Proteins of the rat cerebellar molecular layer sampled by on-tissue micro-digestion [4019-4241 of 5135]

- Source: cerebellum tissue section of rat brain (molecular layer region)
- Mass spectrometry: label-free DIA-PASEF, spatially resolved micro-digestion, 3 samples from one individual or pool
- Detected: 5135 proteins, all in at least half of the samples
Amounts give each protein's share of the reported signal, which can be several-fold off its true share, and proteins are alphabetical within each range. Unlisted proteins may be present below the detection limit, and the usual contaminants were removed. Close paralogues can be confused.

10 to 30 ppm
- AFG1-like ATPase (Afg1l)
- Adenylate kinase isoenzyme 5 (Ak5)
- Arginase-2, mitochondrial (Arg2)
- Rho GTPase activating protein 6 (Arhgap6)
- Attractin (Atrn)
- Calpain-5 (Capn5)
- CD82 antigen (Cd82)
- Cadherin-7 (Cdh7)
- Cytochrome P450 4X1 (Cyp4x1)
- Protocadherin-16 (Dchs1)
- Dihydroorotate dehydrogenase (quinone), mitochondrial (Dhodh)
- Deoxyhypusine hydroxylase (Dohh)
- dipeptidyl-peptidase IV (Dpp9)
- Protein C-mannosyl-transferase DPY19L1 (Dpy19l1)
- Fas apoptotic inhibitory molecule 1 (Faim)
- Fucose kinase (Fcsk)
- Filamin B (Flnb)
- Protein Aster-A (Gramd1a)
- G1 to S phase transition 2 (Gspt2)
- Kelch repeat and BTB (POZ) domain containing 2 (Predicted), isoform CRA_a (Kbtbd2)
- LIM domain-containing protein 2 (Limd2)
- LSM14A mRNA processing body assembly factor (Lsm14a)
- palmitoyl-protein hydrolase (Lyplal1)
- Mitochondrial ribosomal protein S30 (Mrps30)
- Ribosome-recycling factor, mitochondrial (Mrrf)
- DNA mismatch repair protein Msh2 (Msh2)
- Merlin (Nf2)
- Nuclear receptor interacting protein 2 (Nrip2)
- RCG22822 (Nudt11)
- RCG49430 (Pcdhb7)
- spleen exonuclease (Pld4)
- Protein phosphatase 1, regulatory subunit 13B (Ppp1r13b)
- small monomeric GTPase (Rab5b)
- Transcription factor p65 (Rela)
- RALBP1 associated Eps domain containing 1 (Reps1)
- E3 ubiquitin-protein ligase RING1 (Ring1)
- Small ribosomal subunit protein uS2 (Rpsa)
- Glia-derived nexin (Serpine2)
- Serpin family F member 2 (Serpinf2)
- Splicing factor 3B subunit 6 (Sf3b6)
- Solute carrier family 25 (Mitochondrial carrier, peroxisomal membrane protein), member 17 (Predicted), isoform CRA_a (Slc25a17)
- RCG34411, isoform CRA_a (Snx11)
- Sorting nexin 9 (Snx9)
- Trans-Golgi network integral membrane protein TGN38 (Ttgn1)
- Pre-mRNA-splicing regulator WTAP (Wtap)
- 5'-deoxyribose-5-phosphate lyase Ku70 (Xrcc6)
- YLP motif-containing protein 1 (Ylpm1)
- Zinc finger CCCH domain-containing protein 15 (Zc3h15)
- Zdhhc20
- Zinc finger FYVE domain-containing protein (Zfyve9)

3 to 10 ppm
- ABC-type oligopeptide transporter ABCB9 (Abcb9)
- Angiotensin-converting enzyme (Ace)
- Long-chain-fatty-acid--CoA ligase 4 (Acsl4)
- Activin receptor type-1 (Acvr1)
- Adhesion G protein-coupled receptor L2 (Adgrl2)
- Aftiphilin (Aftph)
- AT hook containing transcription factor 1 (Ahctf1)
- AHNAK nucleoprotein 2 (Ahnak2)
- Small inducible cytokine subfamily E, member 1 (Aimp1)
- LOC288526 protein (Akap17a)
- Anoctamin (Ano3)
- Adenomatous polyposis coli protein (Apc)
- Rho guanine nucleotide exchange factor 37 (Arhgef37)
- Ankyrin repeat and SOCS box-containing 6 (Asb6)
- Autophagy protein 5 (Atg5)
- Ataxin-1 (Atxn1)
- Lipid droplet-regulating VLDL assembly factor AUP1 (Aup1)
- BBSome complex member BBS1 (Bbs1)
- BET1 homolog (Bet1)
- Biorientation of chromosomes in cell division 1-like 1 (Bod1l1)
- BMP/retinoic acid-inducible neural-specific protein 1 (Brinp1)
- Ashwin (C9h2orf49)
- Cdk5 and Abl enzyme substrate 1 (Cables1)
- Calcium/calmodulin-dependent protein kinase II inhibitor 1 (Camk2n1)
- Opposite strand transcription unit to Stag3 (Castor2)
- Caveolae-associated protein 2 (Cavin2)
- Coiled-coil domain-containing protein 141 (Ccdc141)
- Coiled-coil domain-containing protein 32 (Ccdc32)
- Pre-mRNA-processing factor 17 (Cdc40)
- Cyclin-dependent kinase 17 (Cdk17)
- CDK5 regulatory subunit-associated protein 3 (Cdk5rap3)
- Cyclin-dependent kinase 9 (Cdk9)
- Centrin 2, isoform CRA_a (Cetn2)
- RCG39103 (Cmtm4)
- Cytochrome c oxidase assembly factor 6 (Coa6)
- Conserved oligomeric Golgi complex subunit 6 (Cog6)
- COMM domain-containing protein 5 (Commd5)
- Oxygen-dependent coproporphyrinogen-III oxidase, mitochondrial (Cpox)
- Palmitoyl thioesterase CPT1C (Cpt1c)
- CRACD like (Cracdl)
- Crooked neck-like protein 1 (Crnkl1)
- C-reactive protein (Crp)
- CTP synthase (Ctps1)
- Spliceosome-associated protein CWC27 homolog (Cwc27)
- NADH-cytochrome b5 reductase 2 (Cyb5r2)
- Cyp46a1 protein (Cyp46a1)
- Disabled homolog 2 (Dab2)
- Small ribosomal subunit protein mS29 (Dap3)
- DnaJ homolog subfamily C member 16 (Dnajc16)
- Endothelin receptor type B (Ednrb)
- ELMO domain containing 1 (Elmod1)
- Epoxide hydrolase 1 (Ephx1)
- Nuclease EXOG, mitochondrial (Exog)
- Protein FAM210A (Fam210a)
- F-box/LRR-repeat protein 15 (Fbxl15)
- F-box/LRR-repeat protein 20 (Fbxl20)
- F-box only protein 3 (Fbxo3)
- FERRY endosomal RAB5 effector complex subunit 3 (Ferry3)
- FGFR1 oncogene partner 2 homolog (Fgfr1op2)
- Fibrinogen gamma chain (Fgg)
- Large ribosomal subunit protein mL64 (Gadd45gip1)
- Golgi brefeldin A resistant guanine nucleotide exchange factor 1 (Gbf1)
- Glycerophosphodiester phosphodiesterase domain containing 2 (Predicted), isoform CRA_a (Gdpd2)
- GDP-D-glucose phosphorylase 1 (Gdpgp1)
- Gap junction gamma-2 protein (Gjc2)
- Guanine nucleotide-binding protein subunit alpha (Gna14)
- RCG21481, isoform CRA_b (Golga3)
- Glycosylphosphatidylinositol anchor attachment 1 (Gpaa1)
- Glutamate receptor-interacting protein 1 (Grip1)
- Hyaluronan and proteoglycan link protein 4 (Hapln4)
- Hect domain and RLD 3 (Predicted), isoform CRA_a (Herc3)
- Hydroxymethylglutaryl-CoA lyase, mitochondrial (Hmgcl)
- Huntingtin-interacting protein K (Hypk)
- Intraflagellar transport protein 22 homolog (Ift22)
- Ig gamma-2A chain C region (Igg-2a)
- IQ calmodulin-binding motif-containing protein 1 (Iqcb1)
- Inositol-tetrakisphosphate 1-kinase (Itpk1)
- Janus kinase and microtubule interacting protein 3 (Jakmip3)
- Junction mediating and regulatory protein, p53 cofactor (Jmy)
- Junctophilin (Jph3)
- Voltage-gated delayed rectifier potassium channel KCNH1 (Kcnh1)
- Kinesin-like protein KIF1B (Kif1b)
- Kinase non-catalytic C-lobe domain-containing protein 1 (Kndc1)
- Importin subunit alpha (Kpna6)
- Laminin subunit alpha 5 (Lama5)
- La ribonucleoprotein 4 (Larp4)
- DNA ligase (Lig3)
- LIM domain and actin-binding protein 1 (Lima1)
- Membrane-associated guanylate kinase, WW and PDZ domain-containing protein 3 (Magi3)
- Mitogen-activated protein kinase kinase kinase kinase (Map4k2)
- Malonyl-CoA-acyl carrier protein transacylase (Mcat)
- Male-enhanced antigen 1 (Mea1)
- Vacuolar fusion protein MON1 homolog (Mon1a)
- Small ribosomal subunit protein uS17m (Mrps17)
- Serine/threonine-protein kinase Nek7 (Nek7)
- Nuclear factor NF-kappa-B p105 subunit (Nfkb1)
- NHS-like 1 (Nhsl1)
- GATOR complex protein NPRL3 (Nprl3)
- RCG62794, isoform CRA_a (Ns5atp4)
- NEDD8 ultimate buster 1 (Nub1)
- NACHT and WD repeat domain containing 2 (Nwd2)
- Nuclear RNA export factor 1 (Nxf1)
- Optineurin (Optn)
- Oxysterol-binding protein (Osbpl11)
- ubiquitinyl hydrolase 1 (Otulin)
- Protein mono-ADP-ribosyltransferase PARP12 (Parp12)
- Alpha-parvin (Parva)
- PIH1 domain-containing protein 1 (Pih1d1)
- Peptidyl-prolyl cis-trans isomerase (Pin4)
- Pirin (Pir)
- Phosphatidylserine decarboxylase proenzyme, mitochondrial (Pisd)
- Pitpnc1
- lysophospholipase (Pnpla6)
- GDP-fucose protein O-fucosyltransferase 1 (Pofut1)
- DNA-directed RNA polymerase subunit (Polr2i)
- Serum paraoxonase/arylesterase 1 (Pon1)
- inorganic diphosphatase (Ppa2)
- Peptidyl-prolyl cis-trans isomerase (Ppil1)
- Protoporphyrinogen oxidase (Ppox)
- Protein phosphatase 1, regulatory subunit 3F (Ppp1r3f)
- Inactive tyrosine-protein kinase PRAG1 (Prag1)
- Protein-tyrosine kinase 2-beta (Ptk2b)
- PYM homolog 1, exon junction complex associated factor (Pym1)
- Ras-related protein Rab-34 (Rab34)
- Rab-like protein 3 (Rabl3)
- Ribokinase (Rbks)
- RCC1 and BTB domain-containing protein 2 (Rcbtb2)
- E3 ubiquitin-protein ligase RNF220 (Rnf220)
- RBR-type E3 ubiquitin transferase (Rnf31)
- Replication protein A subunit (Rpa1)
- Reticulon-4 receptor (Rtn4r)
- Retinoic acid receptor RXR-beta (Rxrb)
- Histone deacetylase complex subunit SAP18 (Sap18)
- SAP30 binding protein (Sap30bp)
- Sodium channel regulatory subunit beta-4 (Scn4b)
- Succinate dehydrogenase [ubiquinone] cytochrome b small subunit, mitochondrial (Sdhd)
- SEC63 homolog, protein translocation regulator (Sec63)
- Shisa family member 7 (Shisa7)
- Paired amphipathic helix protein Sin3a (Sin3a)
- SLAIN motif family, member 1 (Slain1)
- Vesicular glutamate transporter 2 (Slc17a6)
- Solute carrier family 22 member 23 (Slc22a23)
- Uncharacterized protein (Spata33)
- SRSF protein kinase 1 (Srpk1)
- Switch-associated protein 70 (Swap70)
- Transforming, acidic coiled-coil containing protein 1 (Tacc1)
- TBC1 domain family member 1 (Tbc1d1)
- Serine/threonine-protein kinase TBK1 (Tbk1)
- FAST kinase domain-containing protein 4 (Tbrg4)
- Tudor domain-containing protein 7 (Tdrd7)
- Teneurin-4 (Tenm4)
- Transmembrane protein 143 (Tmem143)
- Tensin 2 (Tns2)
- Taperin (Tprn)
- E3 ubiquitin-protein ligase TRIP12 (Trip12)
- RCG19966 (Tspyl4)
- Tetratricopeptide repeat protein 39C (Ttc39c)
- Tubulin--tyrosine ligase (Ttl)
- Tubulin gamma complex component 3 (Tubgcp3)
- E3 ubiquitin-protein ligase (Ubr2)
- 2-hydroxyacylsphingosine 1-beta-galactosyltransferase (Ugt8)
- Unc-80 homolog, NALCN channel complex subunit (Unc80)
- UPF3B, regulator of nonsense mediated mRNA decay (Upf3b)
- Ubiquitin carboxyl-terminal hydrolase 25 (Usp25)
- Vacuolar protein sorting 13 homolog D (Vps13d)
- Vacuolar protein sorting-associated protein 8 homolog (Vps8)
- WD repeat domain 20 (Wdr20)
- Exportin-5 (Xpo5)
- Transcriptional coactivator YAP1 (Yap1)
- Protein YIF1B (Yif1b)
- YTH domain-containing family protein (Ythdf1)
- Zinc finger CCCH domain-containing protein 18 (Zc3h18)
- Zinc finger CCCH-type containing 4 (Zc3h4)